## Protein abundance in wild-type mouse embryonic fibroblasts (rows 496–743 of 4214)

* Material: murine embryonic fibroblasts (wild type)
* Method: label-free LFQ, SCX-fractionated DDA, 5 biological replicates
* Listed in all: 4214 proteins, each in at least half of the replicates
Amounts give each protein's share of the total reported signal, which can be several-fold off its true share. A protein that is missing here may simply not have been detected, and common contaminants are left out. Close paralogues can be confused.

* Actbl2 – Beta-actin-like protein 2 [Q8BFZ3] | 340 ppm
* Myo1c – Unconventional myosin-Ic [Q9WTI7] | 340 ppm
* Aga – N(4)-(beta-N-acetylglucosaminyl)-L-asparaginase [Q64191] | 340 ppm
* Atp1a1 – Sodium/potassium-transporting ATPase subunit alpha-1 [Q8VDN2] | 340 ppm
* Rtn3 – Reticulon-3 [Q9ES97] | 340 ppm
* Pa2g4 – Proliferation-associated protein 2G4 [P50580] | 340 ppm
* Srsf3 – Serine/arginine-rich splicing factor 3 [P84104] | 340 ppm
* Mapre1 – Microtubule-associated protein RP/EB family member 1 [Q61166] | 340 ppm
* Atp5pd – ATP synthase peripheral stalk subunit d, mitochondrial [Q9DCX2] | 340 ppm
* Cotl1 – Coactosin-like protein [Q9CQI6] | 330 ppm
* Psma1 – Proteasome subunit alpha type-1 [Q9R1P4] | 330 ppm
* Rcn1 – Reticulocalbin-1 [Q05186] | 330 ppm
* Clta – Clathrin light chain A [O08585] | 330 ppm
* Cox6c – Cytochrome c oxidase subunit 6C [Q9CPQ1] | 330 ppm
* Copg1 – Coatomer subunit gamma-1 [Q9QZE5] | 330 ppm
* Atp5mg – ATP synthase F(0) complex subunit g, mitochondrial [Q9CPQ8] | 330 ppm
* Pgls – 6-phosphogluconolactonase [Q9CQ60] | 330 ppm
* Glo1 – Lactoylglutathione lyase [Q9CPU0] | 330 ppm
* Usp5 – Ubiquitin carboxyl-terminal hydrolase 5 [P56399] | 330 ppm
* Ascc3 – Activating signal cointegrator 1 complex subunit 3 [E9PZJ8] | 330 ppm
* Ak2 – Adenylate kinase 2, mitochondrial [Q9WTP6] | 330 ppm
* Tmed9 – Transmembrane emp24 domain-containing protein 9 [Q99KF1] | 330 ppm
* Cttn – Src substrate cortactin [Q60598] | 320 ppm
* Ehd1 – EH domain-containing protein 1 [Q9WVK4] | 320 ppm
* Myl12b – Myosin regulatory light chain 12B [Q3THE2] | 320 ppm
* U2af2 – Splicing factor U2AF 65 kDa subunit [P26369] | 320 ppm
* Psma3 – Proteasome subunit alpha type-3 [O70435] | 320 ppm
* Camk2d – Calcium/calmodulin-dependent protein kinase type II subunit delta [Q6PHZ2] | 320 ppm
* Actr1a – Alpha-centractin [P61164] | 320 ppm
* Nap1l4 – Nucleosome assembly protein 1-like 4 [Q78ZA7] | 320 ppm
* Fbl – rRNA 2'-O-methyltransferase fibrillarin [P35550] | 320 ppm
* Hadhb – Trifunctional enzyme subunit beta, mitochondrial [Q99JY0] | 320 ppm
* Fasn – Fatty acid synthase [P19096] | 320 ppm
* P4ha2 – Prolyl 4-hydroxylase subunit alpha-2 [Q60716] | 320 ppm
* Tbc1d15 – TBC1 domain family member 15 [Q9CXF4] | 320 ppm
* Ppid – Peptidyl-prolyl cis-trans isomerase D [Q9CR16] | 320 ppm
* Rcn2 – Reticulocalbin-2 [Q8BP92] | 320 ppm
* Elavl1 – ELAV-like protein 1 [P70372] | 310 ppm
* Lap3 – Cytosol aminopeptidase [Q9CPY7] | 310 ppm
* Pdia5 – Protein disulfide-isomerase A5 [Q921X9] | 310 ppm
* Eif3j1/Eif3j2 – Eukaryotic translation initiation factor 3 subunit J-A [Q3UGC7] | 310 ppm
* Pafah1b1 – Platelet-activating factor acetylhydrolase IB subunit beta [P63005] | 310 ppm
* Nedd4l – E3 ubiquitin-protein ligase NEDD4-like [Q8CFI0] | 310 ppm
* Elob – Elongin-B [P62869] | 310 ppm
* Sdha – Succinate dehydrogenase [ubiquinone] flavoprotein subunit, mitochondrial [Q8K2B3] | 310 ppm
* Ssb – Lupus La protein homolog [P32067] | 300 ppm
* Eif2s2 – Eukaryotic translation initiation factor 2 subunit 2 [Q99L45] | 300 ppm
* Naxe – NAD(P)H-hydrate epimerase [Q8K4Z3] | 300 ppm
* Igf2bp2 – Insulin-like growth factor 2 mRNA-binding protein 2 [Q5SF07] | 300 ppm
* Suclg1 – Succinate--CoA ligase [ADP/GDP-forming] subunit alpha, mitochondrial [Q9WUM5] | 300 ppm
* Pgrmc1 – Membrane-associated progesterone receptor component 1 [O55022] | 300 ppm
* Eif2s1 – Eukaryotic translation initiation factor 2 subunit 1 [Q6ZWX6] | 300 ppm
* Atp6v1a – V-type proton ATPase catalytic subunit A [P50516] | 300 ppm
* Psmc2 – 26S proteasome regulatory subunit 7 [P46471] | 300 ppm
* Atp5pf – ATP synthase peripheral stalk subunit F6, mitochondrial [P97450] | 300 ppm
* Eif1 – Eukaryotic translation initiation factor 1 [P48024] | 300 ppm
* Dctn2 – Dynactin subunit 2 [Q99KJ8] | 300 ppm
* Acat1 – Acetyl-CoA acetyltransferase, mitochondrial [Q8QZT1] | 300 ppm
* Fh – Fumarate hydratase, mitochondrial [P97807] | 300 ppm
* Snrpb/Snrpn – Small nuclear ribonucleoprotein-associated protein B [P27048] | 300 ppm
* Park7 – Parkinson disease protein 7 homolog [Q99LX0] | 290 ppm
* Ola1 – Obg-like ATPase 1 [Q9CZ30] | 290 ppm
* Snx3 – Sorting nexin-3 [O70492] | 290 ppm
* Anxa11 – Annexin A11 [P97384] | 290 ppm
* Lars1 – Leucine--tRNA ligase, cytoplasmic [Q8BMJ2] | 290 ppm
* Syncrip – Heterogeneous nuclear ribonucleoprotein Q [Q7TMK9] | 290 ppm
* Hmga2 – High mobility group protein HMGI-C [P52927] | 290 ppm
* Carhsp1 – Calcium-regulated heat stable protein 1 [Q9CR86] | 290 ppm
* Mvp – Major vault protein [Q9EQK5] | 290 ppm
* Capg – Macrophage-capping protein [P24452] | 290 ppm
* Psmc6 – 26S proteasome regulatory subunit 10B [P62334] | 290 ppm
* Psmb6 – Proteasome subunit beta type-6 [Q60692] | 290 ppm
* Bzw1 – eIF5-mimic protein 2 [Q9CQC6] | 290 ppm
* Ctnna1 – Catenin alpha-1 [P26231] | 290 ppm
* Fth1 – Ferritin heavy chain [P09528] | 280 ppm
* Etfb – Electron transfer flavoprotein subunit beta [Q9DCW4] | 280 ppm
* Vps35 – Vacuolar protein sorting-associated protein 35 [Q9EQH3] | 280 ppm
* RTRAF – RNA transcription, translation and transport factor protein [Q9CQE8] | 280 ppm
* Clip1 – CAP-Gly domain-containing linker protein 1 [Q922J3] | 280 ppm
* Cmpk1 – UMP-CMP kinase [Q9DBP5] | 280 ppm
* Eif1ax – Eukaryotic translation initiation factor 1A, X-chromosomal [Q8BMJ3] | 280 ppm
* Sec13 – Protein SEC13 homolog [Q9D1M0] | 280 ppm
* Phb1 – Prohibitin 1 [P67778] | 280 ppm
* Acaa1a/Acaa1b – 3-ketoacyl-CoA thiolase A, peroxisomal [Q921H8] | 280 ppm
* Lima1 – LIM domain and actin-binding protein 1 [Q9ERG0] | 280 ppm
* Fkbp3 – Peptidyl-prolyl cis-trans isomerase FKBP3 [Q62446] | 270 ppm
* Arhgdib – Rho GDP-dissociation inhibitor 2 [Q61599] | 270 ppm
* Ddx3x/D1Pas1 – ATP-dependent RNA helicase DDX3X [Q62167] | 270 ppm
* Cdc37 – Hsp90 co-chaperone Cdc37 [Q61081] | 270 ppm
* Ube2i – SUMO-conjugating enzyme UBC9 [P63280] | 270 ppm
* Efhd2 – EF-hand domain-containing protein D2 [Q9D8Y0] | 270 ppm
* Gns – N-acetylglucosamine-6-sulfatase [Q8BFR4] | 270 ppm
* Lman2 – Vesicular integral-membrane protein VIP36 [Q9DBH5] | 270 ppm
* Pcna – Proliferating cell nuclear antigen [P17918] | 270 ppm
* Gls – Glutaminase kidney isoform, mitochondrial [D3Z7P3] | 270 ppm
* Srsf1 – Serine/arginine-rich splicing factor 1 [Q6PDM2] | 270 ppm
* Cfl2 – Cofilin-2 [P45591] | 270 ppm
* Psmb5 – Proteasome subunit beta type-5 [O55234] | 270 ppm
* Aldh7a1 – Alpha-aminoadipic semialdehyde dehydrogenase [Q9DBF1] | 270 ppm
* Sh3bgrl3 – SH3 domain-binding glutamic acid-rich-like protein 3 [Q91VW3] | 270 ppm
* Aacs – Acetoacetyl-CoA synthetase [Q9D2R0] | 270 ppm
* Pitpna – Phosphatidylinositol transfer protein alpha isoform [P53810] | 270 ppm
* Cox6b1 – Cytochrome c oxidase subunit 6B1 [P56391] | 270 ppm
* Slc3a2 – Amino acid transporter heavy chain SLC3A2 [P10852] | 270 ppm
* Dnm2 – Dynamin-2 [P39054] | 270 ppm
* Tnc – Tenascin [Q80YX1] | 270 ppm
* Maoa – Amine oxidase [flavin-containing] A [Q64133] | 270 ppm
* Rpn2 – Dolichyl-diphosphooligosaccharide--protein glycosyltransferase subunit 2 [Q9DBG6] | 270 ppm
* Tufm – Elongation factor Tu, mitochondrial [Q8BFR5] | 270 ppm
* Pin1 – Peptidyl-prolyl cis-trans isomerase NIMA-interacting 1 [Q9QUR7] | 260 ppm
* Snx2 – Sorting nexin-2 [Q9CWK8] | 260 ppm
* Nans – N-acetylneuraminate-9-phosphate synthase [Q99J77] | 260 ppm
* Ufm1 – Ubiquitin-fold modifier 1 [P61961] | 260 ppm
* Wars1 – Tryptophan--tRNA ligase, cytoplasmic [P32921] | 260 ppm
* Ddx5 – Probable ATP-dependent RNA helicase DDX5 [Q61656] | 260 ppm
* Psmd6 – 26S proteasome non-ATPase regulatory subunit 6 [Q99JI4] | 260 ppm
* Rtcb – RNA-splicing ligase RtcB homolog [Q99LF4] | 260 ppm
* Iars1 – Isoleucine--tRNA ligase, cytoplasmic [Q8BU30] | 260 ppm
* Txnrd1 – Thioredoxin reductase 1, cytoplasmic [Q9JMH6] | 260 ppm
* Cavin2 – Caveolae-associated protein 2 [Q63918] | 260 ppm
* Pafah1b2 – Platelet-activating factor acetylhydrolase IB subunit alpha2 [Q61206] | 260 ppm
* Ddx1 – ATP-dependent RNA helicase DDX1 [Q91VR5] | 260 ppm
* Ppp2ca – Serine/threonine-protein phosphatase 2A catalytic subunit alpha isoform [P63330] | 260 ppm
* Ppp1cb – Serine/threonine-protein phosphatase PP1-beta catalytic subunit [P62141] | 260 ppm
* Mapk1 – Mitogen-activated protein kinase 1 [P63085] | 260 ppm
* Grn – Progranulin [P28798] | 260 ppm
* Mydgf – Myeloid-derived growth factor [Q9CPT4] | 260 ppm
* Pycr1 – Pyrroline-5-carboxylate reductase 1, mitochondrial [Q922W5] | 260 ppm
* Acot9 – Acyl-coenzyme A thioesterase 9, mitochondrial [Q9R0X4] | 250 ppm
* Nucb1 – Nucleobindin-1 [Q02819] | 250 ppm
* Esyt1 – Extended synaptotagmin-1 [Q3U7R1] | 250 ppm
* Kif5b – Kinesin-1 heavy chain [Q61768] | 250 ppm
* Cbx3 – Chromobox protein homolog 3 [P23198] | 250 ppm
* Vars1 – Valine--tRNA ligase [Q9Z1Q9] | 250 ppm
* Atp6v1b2 – V-type proton ATPase subunit B, brain isoform [P62814] | 250 ppm
* Mtap – S-methyl-5'-thioadenosine phosphorylase [Q9CQ65] | 250 ppm
* Rab18 – Ras-related protein Rab-18 [P35293] | 250 ppm
* Niban2 – Protein Niban 2 [Q8R1F1] | 250 ppm
* Eif3g – Eukaryotic translation initiation factor 3 subunit G [Q9Z1D1] | 250 ppm
* Stx12 – Syntaxin-12 [Q9ER00] | 250 ppm
* Eif3f – Eukaryotic translation initiation factor 3 subunit F [Q9DCH4] | 250 ppm
* Gaa – Lysosomal alpha-glucosidase [P70699] | 250 ppm
* Psma2 – Proteasome subunit alpha type-2 [P49722] | 250 ppm
* Eif4e – Eukaryotic translation initiation factor 4E [P63073] | 250 ppm
* Myof – Myoferlin [Q69ZN7] | 250 ppm
* Hnrnpdl – Heterogeneous nuclear ribonucleoprotein D-like [Q9Z130] | 250 ppm
* Gdi1 – Rab GDP dissociation inhibitor alpha [P50396] | 250 ppm
* Acly – ATP-citrate synthase [Q91V92] | 250 ppm
* Gspt1 – Eukaryotic peptide chain release factor GTP-binding subunit ERF3A [Q8R050] | 240 ppm
* Aprt – Adenine phosphoribosyltransferase [P08030] | 240 ppm
* Cand1 – Cullin-associated NEDD8-dissociated protein 1 [Q6ZQ38] | 240 ppm
* Tgm2 – Protein-glutamine gamma-glutamyltransferase 2 [P21981] | 240 ppm
* Col3a1 – Collagen alpha-1(III) chain [P08121] | 240 ppm
* Igfbp7 – Insulin-like growth factor-binding protein 7 [Q61581] | 240 ppm
* Glipr2 – Golgi-associated plant pathogenesis-related protein 1 [Q9CYL5] | 240 ppm
* Dync1li1 – Cytoplasmic dynein 1 light intermediate chain 1 [Q8R1Q8] | 240 ppm
* Gorasp2 – Golgi reassembly-stacking protein 2 [Q99JX3] | 240 ppm
* Prmt1 – Protein arginine N-methyltransferase 1 [Q9JIF0] | 240 ppm
* Phb2 – Prohibitin-2 [O35129] | 240 ppm
* Cd81 – CD81 antigen [P35762] | 240 ppm
* Anxa4 – Annexin A4 [P97429] | 240 ppm
* Rsu1 – Ras suppressor protein 1 [Q01730] | 240 ppm
* Ctnnd1 – Catenin delta-1 [P30999] | 240 ppm
* H1-1 – Histone H1.1 [P43275] | 240 ppm
* Fubp3 – Far upstream element (FUSE) binding protein 3 [A2AJ72] | 240 ppm
* Mbnl2 – Muscleblind-like protein 2 [Q8C181] | 240 ppm
* Hprt1 – Hypoxanthine-guanine phosphoribosyltransferase [P00493] | 240 ppm
* Trim28 – Transcription intermediary factor 1-beta [Q62318] | 240 ppm
* Oxct1 – Succinyl-CoA:3-ketoacid coenzyme A transferase 1, mitochondrial [Q9D0K2] | 240 ppm
* Tpd52 – Tumor protein D52 [Q62393] | 240 ppm
* Eif3b – Eukaryotic translation initiation factor 3 subunit B [Q8JZQ9] | 240 ppm
* Rbbp7 – Histone-binding protein RBBP7 [Q60973] | 240 ppm
* Scpep1 – Retinoid-inducible serine carboxypeptidase [Q920A5] | 240 ppm
* Psmc1 – 26S proteasome regulatory subunit 4 [P62192] | 240 ppm
* Uqcrc1 – Cytochrome b-c1 complex subunit 1, mitochondrial [Q9CZ13] | 240 ppm
* Caprin1 – Caprin-1 [Q60865] | 240 ppm
* Strap – Serine-threonine kinase receptor-associated protein [Q9Z1Z2] | 240 ppm
* Eif4g1 – Eukaryotic translation initiation factor 4 gamma 1 [Q6NZJ6] | 240 ppm
* Eif3a – Eukaryotic translation initiation factor 3 subunit A [P23116] | 240 ppm
* Paics – Bifunctional phosphoribosylaminoimidazole carboxylase/phosphoribosylaminoimidazole succinocarboxamide synthetase [Q9DCL9] | 240 ppm
* Dars1 – Aspartate--tRNA ligase, cytoplasmic [Q922B2] | 240 ppm
* Mmp14 – Matrix metalloproteinase-14 [P53690] | 240 ppm
* Pdhb – Pyruvate dehydrogenase E1 component subunit beta, mitochondrial [Q9D051] | 240 ppm
* Mical2 – [F-actin]-monooxygenase MICAL2 [Q8BML1] | 230 ppm
* Ap2m1 – AP-2 complex subunit mu [P84091] | 230 ppm
* Erp44 – Endoplasmic reticulum resident protein 44 [Q9D1Q6] | 230 ppm
* Csrp2 – Cysteine and glycine-rich protein 2 [P97314] | 230 ppm
* Mtco2 – Cytochrome c oxidase subunit 2 [P00405] | 230 ppm
* Psmc5 – 26S proteasome regulatory subunit 8 [P62196] | 230 ppm
* Akr1b8 – Aldose reductase-related protein 2 [P45377] | 230 ppm
* Rexo2 – Oligoribonuclease, mitochondrial [Q9D8S4] | 230 ppm
* Raly – RNA-binding protein Raly [Q64012] | 230 ppm
* Tnpo1 – Transportin-1 [Q8BFY9] | 230 ppm
* Psma4 – Proteasome subunit alpha type-4 [Q9R1P0] | 230 ppm
* Atp2a2 – Sarcoplasmic/endoplasmic reticulum calcium ATPase 2 [O55143] | 230 ppm
* Cars1 – Cysteine--tRNA ligase, cytoplasmic [Q9ER72] | 230 ppm
* Ap2b1 – AP-2 complex subunit beta [Q9DBG3] | 230 ppm
* Eif5 – Eukaryotic translation initiation factor 5 [P59325] | 230 ppm
* Aimp2 – Aminoacyl tRNA synthase complex-interacting multifunctional protein 2 [Q8R010] | 230 ppm
* Npepps – Puromycin-sensitive aminopeptidase [Q11011] | 230 ppm
* Plin3 – Perilipin-3 [Q9DBG5] | 230 ppm
* Tes – Testin [P47226] | 230 ppm
* Isg15 – Ubiquitin-like protein ISG15 [Q64339] | 230 ppm
* Cyb5b – Cytochrome b5 type B [Q9CQX2] | 230 ppm
* Otub1 – Ubiquitin thioesterase OTUB1 [Q7TQI3] | 230 ppm
* Frmpd4 – FERM and PDZ domain-containing protein 4 [A2AFR3] | 230 ppm
* Psmd1 – 26S proteasome non-ATPase regulatory subunit 1 [Q3TXS7] | 230 ppm
* Dnaja1 – DnaJ homolog subfamily A member 1 [P63037] | 230 ppm
* Fam114a1 – Protein Noxp20 [Q9D281] | 230 ppm
* Hsd17b12 – Very-long-chain 3-oxoacyl-CoA reductase [O70503] | 230 ppm
* Napa – Alpha-soluble NSF attachment protein [Q9DB05] | 230 ppm
* Mfge8 – Lactadherin [P21956] | 230 ppm
* Sec24d – SEC24 homolog D, COPII coat complex component [Q6NXL1] | 230 ppm
* Stx8 – Syntaxin-8 [O88983] | 230 ppm
* Ctps1 – CTP synthase 1 [P70698] | 230 ppm
* Picalm – Phosphatidylinositol-binding clathrin assembly protein [Q7M6Y3] | 220 ppm
* Lxn – Latexin [P70202] | 220 ppm
* Fdps – Farnesyl pyrophosphate synthase [Q920E5] | 220 ppm
* Ndufab1 – Acyl carrier protein, mitochondrial [Q9CR21] | 220 ppm
* Psmd11 – 26S proteasome non-ATPase regulatory subunit 11 [Q8BG32] | 220 ppm
* Crip2 – Cysteine-rich protein 2 [Q9DCT8] | 220 ppm
* Idh3a – Isocitrate dehydrogenase [NAD] subunit alpha, mitochondrial [Q9D6R2] | 220 ppm
* Dync1i2 – Cytoplasmic dynein 1 intermediate chain 2 [O88487] | 220 ppm
* Ctsl – Procathepsin L [P06797] | 220 ppm
* Txnl1 – Thioredoxin-like protein 1 [Q8CDN6] | 220 ppm
* Uqcrb – Cytochrome b-c1 complex subunit 7 [Q9D855] | 220 ppm
* Kars1 – Lysine--tRNA ligase [Q99MN1] | 220 ppm
* Pfdn2 – Prefoldin subunit 2 [O70591] | 220 ppm
* Stmn1 – Stathmin [P54227] | 220 ppm
* Psmc4 – 26S proteasome regulatory subunit 6B [P54775] | 220 ppm
* Blmh – Bleomycin hydrolase [Q8R016] | 220 ppm
* Map1b – Microtubule-associated protein 1B [P14873] | 220 ppm
* Bax – Apoptosis regulator BAX [Q07813] | 220 ppm
* Pak2 – Serine/threonine-protein kinase PAK 2 [Q8CIN4] | 220 ppm
* Btf3l4 – Transcription factor BTF3 homolog 4 [Q9CQH7] | 220 ppm
* Slc25a24 – Mitochondrial adenyl nucleotide antiporter SLC25A24 [Q8BMD8] | 220 ppm
* Eif4a3 – Eukaryotic initiation factor 4A-III [Q91VC3] | 220 ppm
* Xpo1 – Exportin-1 [Q6P5F9] | 220 ppm
* Ptk7 – Inactive tyrosine-protein kinase 7 [Q8BKG3] | 220 ppm
* Rpl29 – Large ribosomal subunit protein eL29 [P47915] | 220 ppm
* Adprh – ADP-ribosylhydrolase ARH1 [P54923] | 220 ppm
* Tubb3 – Tubulin beta-3 chain [Q9ERD7] | 210 ppm
* Sh3glb1 – Endophilin-B1 [Q9JK48] | 210 ppm
* Pdcd5 – Programmed cell death protein 5 [P56812] | 210 ppm
* Acp6 – Lysophosphatidic acid phosphatase type 6 [Q8BP40] | 210 ppm
* Pc – Pyruvate carboxylase, mitochondrial [Q05920] | 210 ppm
* Plod2 – Procollagen-lysine,2-oxoglutarate 5-dioxygenase 2 [Q9R0B9] | 210 ppm
* Nras – GTPase NRas [P08556] | 210 ppm